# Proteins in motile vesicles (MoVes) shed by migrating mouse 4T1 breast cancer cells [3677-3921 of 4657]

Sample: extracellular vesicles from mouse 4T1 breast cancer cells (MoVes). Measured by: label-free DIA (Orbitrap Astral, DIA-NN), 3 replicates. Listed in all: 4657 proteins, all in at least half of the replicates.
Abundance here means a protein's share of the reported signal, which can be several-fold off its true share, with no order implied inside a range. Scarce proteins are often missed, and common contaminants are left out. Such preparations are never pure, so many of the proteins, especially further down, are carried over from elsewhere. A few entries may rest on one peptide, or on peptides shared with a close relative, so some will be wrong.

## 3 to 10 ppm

| Gene | Name |
| --- | --- |
| Abca2 | ATP-binding cassette sub-family A member 2 |
| Abcb6 | ATP-binding cassette sub-family B member 6 |
| Ackr3 | Atypical chemokine receptor 3 |
| Acox2 | Peroxisomal acyl-coenzyme A oxidase 2 |
| Acsl3 | Fatty acid CoA ligase Acsl3 |
| Actl6a | Actin-like protein 6A |
| Acvr2a | Activin receptor type-2A |
| Adamts4 | A disintegrin and metalloproteinase with thrombospondin motifs 4 |
| Adcy3 | Adenylate cyclase type 3 |
| Adgrl1 | Adhesion G protein-coupled receptor L1 |
| Adprh | ADP-ribosylhydrolase ARH1 |
| Ahcyl2 | Putative adenosylhomocysteinase 3 |
| Aip | AH receptor-interacting protein |
| Akr1c13 | Aldo-keto reductase family 1 member C13 |
| Alyref | THO complex subunit 4 |
| Ap3m1 | AP-3 complex subunit mu-1 |
| Arfip1 | Arfaptin-1 |
| Arhgef12 | Rho guanine nucleotide exchange factor 12 |
| Arpc1a | Actin-related protein 2/3 complex subunit 1A |
| Atg9a | Autophagy-related protein 9A |
| Atxn7l3b | Ataxin-7-like protein 3B |
| Baiap2l1 | BAR/IMD domain-containing adapter protein 2-like 1 |
| Bcl10 | B-cell lymphoma/leukemia 10 |
| Bcr | Breakpoint cluster region protein |
| Bfar | Bifunctional apoptosis regulator |
| Bltp1 | Bridge-like lipid transfer protein family member 1 |
| Bnip2 | BCL2/adenovirus E1B 19 kDa protein-interacting protein 2 |
| Ca9 | Carbonic anhydrase 9 |
| Cast | Calpastatin |
| Cbr4 | 3-oxoacyl-[acyl-carrier-protein] reductase |
| Ccdc127 | Coiled-coil domain-containing protein 127 |
| Ccdc50 | Coiled-coil domain-containing protein 50 |
| Ccnyl1 | Cyclin-Y-like protein 1 |
| Ccz1 | Vacuolar fusion protein CCZ1 homolog |
| Cdv3 | Protein CDV3 |
| Cfb | Complement factor B |
| Chek1 | Serine/threonine-protein kinase Chk1 |
| Clns1a | Methylosome subunit pICln |
| Col3a1 | Collagen alpha-1(III) chain |
| Coro2a | Coronin-2A |
| Cox10 | Protoheme IX farnesyltransferase, mitochondrial |
| Crlf3 | Cytokine receptor-like factor 3 |
| Crls1 | Cardiolipin synthase (CMP-forming) |
| Cyb5d2 | Neuferricin |
| Cyba | Cytochrome b-245 light chain |
| Dab2 | Disabled homolog 2 |
| Dars1 | Aspartate--tRNA ligase, cytoplasmic |
| Dcaf7 | DDB1- and CUL4-associated factor 7 |
| Dctpp1 | dCTP pyrophosphatase 1 |
| Ddah2 | Putative hydrolase DDAH2 |
| Depdc5 | GATOR1 complex protein DEPDC5 |
| Dhx8 | ATP-dependent RNA helicase DHX8 |
| Dnaja4 | DnaJ homolog subfamily A member 4 |
| Dnajb1 | DnaJ homolog subfamily B member 1 |
| Dnajb4 | DnaJ homolog subfamily B member 4 |
| Dnmt1 | DNA (cytosine-5)-methyltransferase 1 |
| Dsg3 | Desmoglein-3 |
| Dync1li2 | Cytoplasmic dynein 1 light intermediate chain 2 |
| Dynlrb1 | Dynein light chain roadblock-type 1 |
| Eif1ax | Eukaryotic translation initiation factor 1A, X-chromosomal |
| Eif3g | Eukaryotic translation initiation factor 3 subunit G |
| Eif4b | Eukaryotic translation initiation factor 4B |
| Exosc3 | Exosome complex component RRP40 |
| Exosc6 | Exosome complex component MTR3 |
| Faf2 | FAS-associated factor 2 |
| Fahd2a | Oxaloacetate tautomerase Fahd2a, mitochondrial |
| Fam185a | Protein FAM185A |
| Fam241a | Uncharacterized protein FAM241A |
| Fam91a1 | Protein FAM91A1 |
| Fam98b | Protein FAM98B |
| Fas | Tumor necrosis factor receptor superfamily member 6 |
| Fcsk | L-fucose kinase |
| Fmnl3 | Formin-like protein 3 |
| Fxr1 | RNA-binding protein FXR1 |
| Gbe1 | 1,4-alpha-glucan-branching enzyme |
| Gca | Grancalcin |
| Gemin5 | Gem-associated protein 5 |
| Gfm2 | Ribosome-releasing factor 2, mitochondrial |
| Git2 | ARF GTPase-activating protein GIT2 |
| Gjb4 | Gap junction beta-4 protein |
| Glyr1 | Cytokine-like nuclear factor N-PAC |
| Gmppa | Mannose-1-phosphate guanylyltransferase regulatory subunit alpha |
| Gmpr2 | GMP reductase 2 |
| Gpr180 | Integral membrane protein GPR180 |
| Gsdmd | Gasdermin-D |
| Gtf2i | General transcription factor II-I |
| Gtpbp6 | Putative GTP-binding protein 6 |
| Hagh | Hydroxyacylglutathione hydrolase, mitochondrial |
| Heatr3 | HEAT repeat-containing protein 3 |
| Hmgb2 | High mobility group protein B2 |
| Hnrnpa3 | Heterogeneous nuclear ribonucleoprotein A3 |
| Hsbp1 | Heat shock factor-binding protein 1 |
| Ifi35 | Interferon-induced 35 kDa protein homolog |
| Ift25 | Intraflagellar transport protein 25 homolog |
| Il13ra1 | Interleukin-13 receptor subunit alpha-1 |
| Il24 | Interleukin-24 |
| Impa2 | Inositol monophosphatase 2 |
| Incenp | Inner centromere protein |
| Jpt2 | Jupiter microtubule associated homolog 2 |
| Klc1 | Kinesin light chain 1 |
| Leo1 | RNA polymerase-associated protein LEO1 |
| Lgr4 | Leucine-rich repeat-containing G-protein coupled receptor 4 |
| Lmln | Leishmanolysin-like peptidase |
| Lnpk | Endoplasmic reticulum junction formation protein lunapark |
| Lnx2 | Ligand of Numb protein X 2 |
| Lpar6 | Lysophosphatidic acid receptor 6 |
| Lrch1 | Leucine-rich repeat and calponin homology domain-containing protein 1 |
| Lrch3 | DISP complex protein LRCH3 |
| Lrrc1 | Leucine-rich repeat-containing protein 1 |
| Lrrk1 | Leucine-rich repeat serine/threonine-protein kinase 1 |
| Lrsam1 | E3 ubiquitin-protein ligase LRSAM1 |
| Lsm8 | U6 snRNA-associated Sm-like protein LSm8 |
| Ltn1 | E3 ubiquitin-protein ligase listerin |
| Lzic | Protein LZIC |
| Map2k3 | Dual specificity mitogen-activated protein kinase kinase 3 |
| Map3k20 | Mitogen-activated protein kinase kinase kinase 20 |
| Mapre2 | Microtubule-associated protein RP/EB family member 2 |
| Mars1 | Methionine--tRNA ligase, cytoplasmic |
| Mboat1 | Membrane-bound glycerophospholipid O-acyltransferase 1 |
| Mcfd2 | Multiple coagulation factor deficiency protein 2 homolog |
| Mia2 | Melanoma inhibitory activity protein 2 |
| Mmaa | Methylmalonic aciduria type A homolog, mitochondrial |
| Mon2 | Protein MON2 homolog |
| Mtfp1 | Mitochondrial fission process protein 1 |
| Mtrex | Exosome RNA helicase MTR4 |
| Mtss1 | Protein MTSS 1 |
| Myh4 | Myosin-4 |
| Myo6 | Unconventional myosin-VI |
| Ncoa4 | Nuclear receptor coactivator 4 |
| Necap2 | Adaptin ear-binding coat-associated protein 2 |
| Neurl3 | E3 ubiquitin-protein ligase NEURL3 |
| Nfkbib | NF-kappa-B inhibitor beta |
| Niban1 | Protein Niban 1 |
| Nme6 | Nucleoside diphosphate kinase 6 |
| Npr2 | Atrial natriuretic peptide receptor 2 |
| Nsun2 | RNA cytosine C(5)-methyltransferase NSUN2 |
| Ntaq1 | Protein N-terminal glutamine amidohydrolase |
| Nup155 | Nuclear pore complex protein Nup155 |
| Nup54 | Nuclear pore complex protein Nup54 |
| Nup58 | Nucleoporin p58/p45 |
| Nxn | Nucleoredoxin |
| Osbpl8 | Oxysterol-binding protein-related protein 8 |
| Pbxip1 | Pre-B-cell leukemia transcription factor-interacting protein 1 |
| Pcm1 | Pericentriolar material 1 protein |
| Pdpr | Pyruvate dehydrogenase phosphatase regulatory subunit, mitochondrial |
| Pex13 | Peroxisomal membrane protein PEX13 |
| Pgm3 | Phosphoacetylglucosamine mutase |
| Phyh | Phytanoyl-CoA dioxygenase, peroxisomal |
| Pick1 | PRKCA-binding protein |
| Pigq | Phosphatidylinositol N-acetylglucosaminyltransferase subunit Q |
| Pigr | Polymeric immunoglobulin receptor |
| Pisd | Phosphatidylserine decarboxylase proenzyme, mitochondrial |
| Pkp4 | Plakophilin-4 |
| Pld2 | Phospholipase D2 |
| Pltp | Phospholipid transfer protein |
| Pnkd | Probable thioesterase PNKD |
| Polr2c | DNA-directed RNA polymerase II subunit RPB3 |
| Ppp1r2 | Protein phosphatase inhibitor 2 |
| Ppp4c | Serine/threonine-protein phosphatase 4 catalytic subunit |
| Psmf1 | Proteasome inhibitor PI31 subunit |
| Psmg1 | Proteasome assembly chaperone 1 |
| Psmg2 | Proteasome assembly chaperone 2 |
| Ptk2b | Protein-tyrosine kinase 2-beta |
| Pus3 | tRNA pseudouridine(38/39) synthase |
| Pxk | PX domain-containing protein kinase-like protein |
| Q8BN57 | Protein C3orf33 homolog |
| Q9CRC3 | UPF0235 protein C15orf40 homolog |
| Rabgap1 | Rab GTPase-activating protein 1 |
| Rbbp7 | Histone-binding protein RBBP7 |
| Rbm25 | RNA-binding protein 25 |
| Rdh10 | Retinol dehydrogenase 10 |
| Rel | Proto-oncogene c-Rel |
| Rgs3 | Regulator of G-protein signaling 3 |
| Ripor1 | Rho family-interacting cell polarization regulator 1 |
| Rmdn1 | Regulator of microtubule dynamics protein 1 |
| Rnd3 | Rho-related GTP-binding protein RhoE |
| Rnf24 | RING finger protein 24 |
| Rpl24 | Large ribosomal subunit protein eL24 |
| Rpl28 | Large ribosomal subunit protein eL28 |
| Rpl35a | Large ribosomal subunit protein eL33 |
| Rprd1b | Regulation of nuclear pre-mRNA domain-containing protein 1B |
| Samhd1 | Deoxynucleoside triphosphate triphosphohydrolase SAMHD1 |
| Scamp1 | Secretory carrier-associated membrane protein 1 |
| Scyl1 | N-terminal kinase-like protein |
| Sec14l1 | SEC14-like protein 1 |
| Sec23ip | SEC23-interacting protein |
| Sec31a | Protein transport protein Sec31A |
| Sema4d | Semaphorin-4D |
| Setd3 | Actin-histidine N-methyltransferase |
| Sf1 | Splicing factor 1 |
| Sf3b4 | Splicing factor 3B subunit 4 |
| Sirt3 | NAD-dependent protein deacetylase sirtuin-3 |
| Slc25a26 | Mitochondrial S-adenosylmethionine carrier protein |
| Slc25a38 | Mitochondrial glycine transporter |
| Slc35c2 | Solute carrier family 35 member C2 |
| Slc35g1 | Solute carrier family 35 member G1 |
| Slc44a4 | Choline transporter-like protein 4 |
| Smap2 | Stromal membrane-associated protein 2 |
| Snap47 | Synaptosomal-associated protein 47 |
| Spag7 | Sperm-associated antigen 7 |
| Spast | Spastin |
| Stambp | STAM-binding protein |
| Stk25 | Serine/threonine-protein kinase 25 |
| Strn4 | Striatin-4 |
| Stxbp6 | Syntaxin-binding protein 6 |
| Susd6 | Sushi domain-containing protein 6 |
| Taf5l | TAF5-like RNA polymerase II p300/CBP-associated factor-associated factor 65 kDa subunit 5L |
| Tarbp1 | tRNA (guanosine(18)-2'-O)-methyltransferase TARBP1 |
| Tbcd | Tubulin-specific chaperone D |
| Tctn2 | Tectonic-2 |
| Thumpd3 | tRNA (guanine(6)-N(2))-methyltransferase THUMP3 |
| Timm21 | Mitochondrial import inner membrane translocase subunit Tim21 |
| Tk2 | Thymidine kinase 2, mitochondrial |
| Tlr6 | Toll-like receptor 6 |
| Tmem39b | Transmembrane protein 39B |
| Tnfrsf1a | Tumor necrosis factor receptor superfamily member 1A |
| Tpcn1 | Two pore calcium channel protein 1 |
| Tpm2 | Tropomyosin beta chain |
| Tprg1l | Tumor protein p63-regulated gene 1-like protein |
| Traf7 | E3 ubiquitin-protein ligase TRAF7 |
| Trappc6a | Trafficking protein particle complex subunit 6A |
| Trim14 | Tripartite motif-containing protein 14 |
| Trip13 | Pachytene checkpoint protein 2 homolog |
| Trub1 | Pseudouridylate synthase TRUB1 |
| Trub2 | Pseudouridylate synthase TRUB2, mitochondrial |
| Tsc22d4 | TSC22 domain family protein 4 |
| Ttc27 | Tetratricopeptide repeat protein 27 |
| Ttc5 | Tetratricopeptide repeat protein 5 |
| Tubg1 | Tubulin gamma-1 chain |
| Tvp23b | Golgi apparatus membrane protein TVP23 homolog B |
| Ubac1 | Ubiquitin-associated domain-containing protein 1 |
| Ubap1 | Ubiquitin-associated protein 1 |
| Ube3c | Ubiquitin-protein ligase E3C |
| Ubr2 | E3 ubiquitin-protein ligase UBR2 |
| Ulk3 | Serine/threonine-protein kinase ULK3 |
| Use1 | Vesicle transport protein USE1 |
| Usp43 | Ubiquitin carboxyl-terminal hydrolase 43 |
| Vps35l | VPS35 endosomal protein-sorting factor-like |
| Vps37a | Vacuolar protein sorting-associated protein 37A |
| Wdr6 | tRNA (34-2'-O)-methyltransferase regulator WDR6 |
| Wdr91 | WD repeat-containing protein 91 |
| Wnt7b | Protein Wnt-7b |
| Xdh | Xanthine dehydrogenase/oxidase |
| Xpot | Exportin-T |
| Ythdf3 | YTH domain-containing family protein 3 |